Low molecular weight phosphotyrosine protein phosphatase (ACP1), Equus caballus

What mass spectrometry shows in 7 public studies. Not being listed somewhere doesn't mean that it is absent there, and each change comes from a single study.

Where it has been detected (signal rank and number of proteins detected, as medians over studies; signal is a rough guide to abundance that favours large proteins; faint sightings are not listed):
superficial digital flexor tendon; rank 600 of 4600 (1 study)
deep digital flexor tendon; rank 640 of 3900 (1 study)
common digital extensor tendon; rank 690 of 3800 (1 study)
articular cartilage; rank 730 of 3000 (1 study)
endometrium; rank 640 of 2000 (1 study)
left ventricle; rank 900 of 3600 (2 studies, 860 to 940)
right ventricle; rank 1000 of 4600 (1 study)
left atrium; rank 940 of 3100 (3 studies, 860 to 950)
right atrium; rank 1100 of 3900 (2 studies, 990 to 1200)
myofibroblasts; rank 1300 of 3200 (1 study)